Equus caballus FLII (FLII actin remodeling protein) [A0A9L0QYJ1]

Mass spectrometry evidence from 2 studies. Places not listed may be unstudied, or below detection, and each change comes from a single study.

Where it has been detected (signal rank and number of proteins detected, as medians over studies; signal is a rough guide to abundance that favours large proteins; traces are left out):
• myofibroblasts — rank 560 of 3200 (1 study)
• common digital extensor tendon — rank 1700 of 3800 (1 study)
• deep digital flexor tendon — rank 1800 of 3900 (1 study)
• superficial digital flexor tendon — rank 2000 of 4600 (1 study)